# TG 18:0_20:1_20:4

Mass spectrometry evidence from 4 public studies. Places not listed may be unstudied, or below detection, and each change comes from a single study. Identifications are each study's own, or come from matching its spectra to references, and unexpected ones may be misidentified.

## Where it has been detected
HCT116 spheroids (Homo sapiens)  1 study
HT-29 spheroids (Homo sapiens)  1 study
Hep3B cells (Homo sapiens)  1 study
dorsolateral prefrontal cortex (Homo sapiens)  1 study
liver (Mus musculus)  1 study